Lipid species detected in human HEK293 cells by untargeted positive-mode LC-MS/MS (rows 1–238 of 477)

Human embryonic kidney HEK293 cells grown in high-glucose DMEM with fetal bovine serum were washed and extracted with a chloroform–methanol–water mixture. Extracts were profiled by reversed-phase liquid chromatography and high-resolution tandem mass spectrometry in positive ion mode. Lipids were annotated with MS-DIAL 4, a lipidomics tool whose spectral library covers over a hundred lipid subclasses. The cells were untreated and serve as a reference lipidome for a widely used human cell line.

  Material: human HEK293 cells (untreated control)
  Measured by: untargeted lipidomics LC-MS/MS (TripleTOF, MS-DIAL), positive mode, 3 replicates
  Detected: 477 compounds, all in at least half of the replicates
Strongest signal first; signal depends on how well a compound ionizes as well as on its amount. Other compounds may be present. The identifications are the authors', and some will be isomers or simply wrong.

{"rank": 1, "name": "PC 16:0_18:1"}
{"rank": 2, "name": "PC 16:0_16:1"}
{"rank": 3, "name": "PC 18:1_18:1"}
{"rank": 4, "name": "PC 16:1_18:1"}
{"rank": 5, "name": "PC 14:0_16:0"}
{"rank": 6, "name": "PC 16:0_16:0"}
{"rank": 7, "name": "PC O-34:1"}
{"rank": 8, "name": "SM 19:0;O2/15:1"}
{"rank": 9, "name": "PC O-32:1"}
{"rank": 10, "name": "PC 18:0_18:1"}
{"rank": 11, "name": "PC O-32:0"}
{"rank": 12, "name": "PC 16:1_16:1"}
{"rank": 13, "name": "PC 14:0_16:1"}
{"rank": 14, "name": "PC 16:0_17:1"}
{"rank": 15, "name": "PC 15:0_16:1"}
{"rank": 16, "name": "PC O-34:2"}
{"rank": 17, "name": "PC O-30:0"}
{"rank": 18, "name": "PC 14:0_14:0"}
{"rank": 19, "name": "PC 15:0_16:0"}
{"rank": 20, "name": "PC 18:1_20:4"}
{"rank": 21, "name": "PC O-38:5"}
{"rank": 22, "name": "LPC 16:0"}
{"rank": 23, "name": "DG O-18:0_16:0"}
{"rank": 24, "name": "PE 16:0_18:1"}
{"rank": 25, "name": "DG O-18:1_16:0"}
{"rank": 26, "name": "PE 18:1_18:1"}
{"rank": 27, "name": "SM 18:1;O2/24:0"}
{"rank": 28, "name": "PE P-16:0/20:4"}
{"rank": 29, "name": "PC 18:1_18:2"}
{"rank": 30, "name": "PC O-36:2"}
{"rank": 31, "name": "PE P-16:0/22:5"}
{"rank": 32, "name": "DG O-16:0_16:0"}
{"rank": 33, "name": "LPC 18:1"}
{"rank": 34, "name": "PC 16:0_20:4"}
{"rank": 35, "name": "PE 18:0_18:1"}
{"rank": 36, "name": "PC 16:0_20:5"}
{"rank": 37, "name": "PE 18:0_20:4"}
{"rank": 38, "name": "PC O-36:1"}
{"rank": 39, "name": "HexCer 18:1;O2/24:0"}
{"rank": 40, "name": "PC 16:1_18:2"}
{"rank": 41, "name": "DG 16:0_18:1"}
{"rank": 42, "name": "PS 18:0_18:1"}
{"rank": 43, "name": "PC 17:0_18:1"}
{"rank": 44, "name": "PC 16:1_20:4"}
{"rank": 45, "name": "PC O-36:4"}
{"rank": 46, "name": "PC O-40:1"}
{"rank": 47, "name": "PC O-38:1"}
{"rank": 48, "name": "PI 38:4"}
{"rank": 49, "name": "TG 16:0_18:1_18:1"}
{"rank": 50, "name": "LPC 18:0"}
{"rank": 51, "name": "PC 16:0_22:6"}
{"rank": 52, "name": "TG 16:0_16:1_18:1"}
{"rank": 53, "name": "PC 17:1_18:1"}
{"rank": 54, "name": "DG 18:0_18:1"}
{"rank": 55, "name": "PC 34:0"}
{"rank": 56, "name": "PC O-36:5"}
{"rank": 57, "name": "Cer 18:1;O2/24:1"}
{"rank": 58, "name": "PC O-30:1"}
{"rank": 59, "name": "Cer 18:1;O2/24:0"}
{"rank": 60, "name": "PC 18:1_20:5"}
{"rank": 61, "name": "PC 14:0_15:0"}
{"rank": 62, "name": "SM 18:1;O2/24:1"}
{"rank": 63, "name": "PE 16:1_18:1"}
{"rank": 64, "name": "PC O-38:6"}
{"rank": 65, "name": "PC 18:1_22:6"}
{"rank": 66, "name": "PC 16:1_17:1"}
{"rank": 67, "name": "TG 14:0_16:0_18:1"}
{"rank": 68, "name": "PC O-40:2"}
{"rank": 69, "name": "PE 18:0_22:6"}
{"rank": 70, "name": "DG O-18:0_18:1"}
{"rank": 71, "name": "PC O-31:0"}
{"rank": 72, "name": "PI 34:1"}
{"rank": 73, "name": "PI 36:1"}
{"rank": 74, "name": "PC 18:0_20:4"}
{"rank": 75, "name": "PI 34:2"}
{"rank": 76, "name": "DG O-22:1/16:0"}
{"rank": 77, "name": "LPC 16:1"}
{"rank": 78, "name": "TG 16:0_16:0_18:1"}
{"rank": 79, "name": "TG 18:1_18:1_18:1"}
{"rank": 80, "name": "LPC O-16:0"}
{"rank": 81, "name": "DG O-24:1/16:0"}
{"rank": 82, "name": "PE P-16:0/20:5"}
{"rank": 83, "name": "PC O-42:2"}
{"rank": 84, "name": "PE P-16:0/22:1"}
{"rank": 85, "name": "PC O-34:4"}
{"rank": 86, "name": "PC O-33:1"}
{"rank": 87, "name": "PC O-40:6"}
{"rank": 88, "name": "PC 18:1_20:1"}
{"rank": 89, "name": "DG 16:0_16:0"}
{"rank": 90, "name": "PC O-38:2"}
{"rank": 91, "name": "PC 16:0_17:0"}
{"rank": 92, "name": "PC 18:0_22:6"}
{"rank": 93, "name": "PI 36:2"}
{"rank": 94, "name": "PC 36:1"}
{"rank": 95, "name": "PE 16:0_22:5"}
{"rank": 96, "name": "DG 16:0_16:1"}
{"rank": 97, "name": "SM 17:0;O2/19:1"}
{"rank": 98, "name": "PS 16:0_18:1"}
{"rank": 99, "name": "PC 18:1_22:5"}
{"rank": 100, "name": "TG 16:1_18:1_18:1"}
{"rank": 101, "name": "PI 38:3"}
{"rank": 102, "name": "SM 18:1;O2/14:0"}
{"rank": 103, "name": "PC 32:0"}
{"rank": 104, "name": "TG 18:0_16:1_18:1"}
{"rank": 105, "name": "SM 34:1;O2"}
{"rank": 106, "name": "HexCer 18:1;O2/16:0"}
{"rank": 107, "name": "SM 42:1;O2"}
{"rank": 108, "name": "PC 18:1_20:3"}
{"rank": 109, "name": "PC O-40:7"}
{"rank": 110, "name": "LPC O-18:1"}
{"rank": 111, "name": "DG 16:0_18:0"}
{"rank": 112, "name": "PC O-36:0"}
{"rank": 113, "name": "PI 38:5"}
{"rank": 114, "name": "PC O-38:0"}
{"rank": 115, "name": "PE P-18:0/22:6"}
{"rank": 116, "name": "PE P-18:0/20:5"}
{"rank": 117, "name": "PE P-18:0/20:4"}
{"rank": 118, "name": "PC O-35:1"}
{"rank": 119, "name": "SM 18:2;O2/16:0"}
{"rank": 120, "name": "TG 14:0_16:1_18:1"}
{"rank": 121, "name": "TG 16:0_18:0_16:1"}
{"rank": 122, "name": "PE P-18:1/18:1"}
{"rank": 123, "name": "PI 36:4"}
{"rank": 124, "name": "PE P-18:0/18:1"}
{"rank": 125, "name": "TG 16:0_18:0_18:1"}
{"rank": 126, "name": "PC 18:1_20:2"}
{"rank": 127, "name": "PC 16:1_22:6"}
{"rank": 128, "name": "DG O-20:0/16:0"}
{"rank": 129, "name": "PC 33:1"}
{"rank": 130, "name": "DG 18:1_18:1"}
{"rank": 131, "name": "TG O-18:1_16:0_16:0"}
{"rank": 132, "name": "PE P-18:1/22:6"}
{"rank": 133, "name": "PI 32:1"}
{"rank": 134, "name": "LPC 14:0"}
{"rank": 135, "name": "DG 16:1_18:1"}
{"rank": 136, "name": "LPC 28:0"}
{"rank": 137, "name": "PC O-40:4"}
{"rank": 138, "name": "PC O-40:5"}
{"rank": 139, "name": "TG O-16:0_16:0_16:0"}
{"rank": 140, "name": "SM 40:1;O2"}
{"rank": 141, "name": "PC O-34:3"}
{"rank": 142, "name": "PE P-18:0/22:2"}
{"rank": 143, "name": "Cer 18:1;O2/22:0"}
{"rank": 144, "name": "PE 18:0_22:5"}
{"rank": 145, "name": "PC 18:0_22:5"}
{"rank": 146, "name": "TG 14:0_16:0_16:1"}
{"rank": 147, "name": "TG O-18:1_16:0_18:1"}
{"rank": 148, "name": "PC 34:4"}
{"rank": 149, "name": "TG O-16:0_16:0_18:1"}
{"rank": 150, "name": "PC O-33:0"}
{"rank": 151, "name": "SM 36:4;O3"}
{"rank": 152, "name": "PE P-16:0/22:3"}
{"rank": 153, "name": "PE P-16:0/20:3"}
{"rank": 154, "name": "CE 18:1"}
{"rank": 155, "name": "SM 33:1;O2"}
{"rank": 156, "name": "BMP 16:0_16:0"}
{"rank": 157, "name": "PC 20:4_20:4"}
{"rank": 158, "name": "HexCer 42:3;O2"}
{"rank": 159, "name": "DG O-16:0_16:1"}
{"rank": 160, "name": "PS 40:6"}
{"rank": 161, "name": "TG 14:0_16:0_18:0"}
{"rank": 162, "name": "PE 18:0_20:3"}
{"rank": 163, "name": "DG 18:1_20:1"}
{"rank": 164, "name": "TG O-18:1_16:0_16:1"}
{"rank": 165, "name": "DG O-18:1_18:1"}
{"rank": 166, "name": "PS 18:1_18:1"}
{"rank": 167, "name": "TG O-18:0_16:0_18:1"}
{"rank": 168, "name": "PE P-18:0/22:5"}
{"rank": 169, "name": "PE P-16:0/16:1"}
{"rank": 170, "name": "PC 28:1"}
{"rank": 171, "name": "SM 42:2;O2"}
{"rank": 172, "name": "LPE 18:0"}
{"rank": 173, "name": "PC O-40:0"}
{"rank": 174, "name": "LPE 18:1"}
{"rank": 175, "name": "DG O-17:0_16:0"}
{"rank": 176, "name": "PC 30:2"}
{"rank": 177, "name": "TG 16:1_16:1_18:1"}
{"rank": 178, "name": "PI 36:3"}
{"rank": 179, "name": "PE 38:6"}
{"rank": 180, "name": "PE 22:0_18:1"}
{"rank": 181, "name": "PE P-16:0/22:4"}
{"rank": 182, "name": "PI 38:2"}
{"rank": 183, "name": "DG O-24:1/16:1"}
{"rank": 184, "name": "PC 36:6"}
{"rank": 185, "name": "PC 34:5"}
{"rank": 186, "name": "TG 16:1_18:1_20:1"}
{"rank": 187, "name": "Cer 18:1;O2/16:0"}
{"rank": 188, "name": "DG O-22:0/16:0"}
{"rank": 189, "name": "PS 18:0_22:5"}
{"rank": 190, "name": "PS 32:1"}
{"rank": 191, "name": "PG 16:0_18:1"}
{"rank": 192, "name": "TG 18:0_18:1_18:1"}
{"rank": 193, "name": "TG O-16:0_16:0_16:1"}
{"rank": 194, "name": "LPE O-16:1"}
{"rank": 195, "name": "PC O-42:1"}
{"rank": 196, "name": "PC 30:0"}
{"rank": 197, "name": "TG 14:0_16:0_16:0"}
{"rank": 198, "name": "PC 36:5"}
{"rank": 199, "name": "PC 18:1_24:1"}
{"rank": 200, "name": "PC O-44:5"}
{"rank": 201, "name": "PC 38:5"}
{"rank": 202, "name": "DG 14:0_16:0"}
{"rank": 203, "name": "PE P-18:1/22:5"}
{"rank": 204, "name": "TG O-18:0_16:0_16:0"}
{"rank": 205, "name": "HexCer 18:1;O2/24:1"}
{"rank": 206, "name": "PC 40:1"}
{"rank": 207, "name": "PC O-38:3"}
{"rank": 208, "name": "PE P-18:0/22:1"}
{"rank": 209, "name": "PC 29:0"}
{"rank": 210, "name": "MG 18:1"}
{"rank": 211, "name": "TG 15:0_16:0_18:1"}
{"rank": 212, "name": "TG 16:0_18:1_20:1"}
{"rank": 213, "name": "PC O-37:7"}
{"rank": 214, "name": "PC 32:3"}
{"rank": 215, "name": "PC 34:3"}
{"rank": 216, "name": "PC 38:1"}
{"rank": 217, "name": "DG O-16:0/22:6"}
{"rank": 218, "name": "PC 42:9"}
{"rank": 219, "name": "PE 18:1_24:1"}
{"rank": 220, "name": "PC 18:1_19:1"}
{"rank": 221, "name": "PC 36:3"}
{"rank": 222, "name": "SM 34:0;O2"}
{"rank": 223, "name": "PC 40:2"}
{"rank": 224, "name": "BMP 18:1_22:6"}
{"rank": 225, "name": "TG O-16:1_16:0_16:0"}
{"rank": 226, "name": "LPC O-18:0"}
{"rank": 227, "name": "DG 18:0_20:3"}
{"rank": 228, "name": "PE 35:1"}
{"rank": 229, "name": "PE 16:1_16:1"}
{"rank": 230, "name": "LPE O-20:1"}
{"rank": 231, "name": "PS 34:2"}
{"rank": 232, "name": "PC 40:3"}
{"rank": 233, "name": "PC O-42:3"}
{"rank": 234, "name": "DG O-16:0/14:0"}
{"rank": 235, "name": "PE 36:5"}
{"rank": 236, "name": "PE P-16:0/22:2"}
{"rank": 237, "name": "PE 36:2"}
{"rank": 238, "name": "PS 35:1"}

Phosphatidylcholines dominate the list, led by PC 16:0_18:1 and PC 16:0_16:1, with ether-linked PCs such as PC O-34:1 and PC O-32:1 also prominent. Positive-mode electrospray responds strongly to choline-containing lipids, so intensities are not comparable between lipid classes, and classes that ionize better in negative mode, such as PE, PI and PS, are likely under-represented. Fatty acyl assignments within a species (for example, the chains given for SM 19:0;O2/15:1) come from automated spectral matching and may not reflect the true chain composition.